== XP_020926910.1 – lipoma-preferred partner, Sus scrofa ==

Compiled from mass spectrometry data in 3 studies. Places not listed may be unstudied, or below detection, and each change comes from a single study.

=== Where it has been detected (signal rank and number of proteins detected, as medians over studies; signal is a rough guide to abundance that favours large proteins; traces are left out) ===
heart | #480 of 1300 (2 studies, 370 to 590)
skeletal muscle | #920 of 2100 (1 study)
muscle satellite cells | #1100 of 2700 (1 study)